**Glycine max LOC100814757 aspartate-semialdehyde dehydrogenase [I1KQD8]**

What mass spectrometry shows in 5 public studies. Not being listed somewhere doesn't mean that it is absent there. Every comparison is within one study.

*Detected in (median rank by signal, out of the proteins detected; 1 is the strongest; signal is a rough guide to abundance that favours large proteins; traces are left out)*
• seed  #580 of 3500 (1 study)
• root  #970 of 5500 (1 study)
• alternative protein food  #890 of 4300 (1 study)
• tofu  #920 of 1300 (1 study)
• leaf  #2200 of 7200 (1 study)